Title: NRBP1 (nuclear receptor binding protein 1), Equus caballus

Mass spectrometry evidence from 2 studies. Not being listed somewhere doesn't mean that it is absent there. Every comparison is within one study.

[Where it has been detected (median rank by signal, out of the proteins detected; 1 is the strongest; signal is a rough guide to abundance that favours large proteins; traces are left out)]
- right atrium [no. 1300 of 4800 (1 study)]
- left atrium [no. 1400 of 4500 (1 study)]
- right ventricle [no. 1400 of 4600 (1 study)]
- left ventricle [no. 1400 of 4500 (1 study)]
- myofibroblasts [no. 1900 of 3200 (1 study)]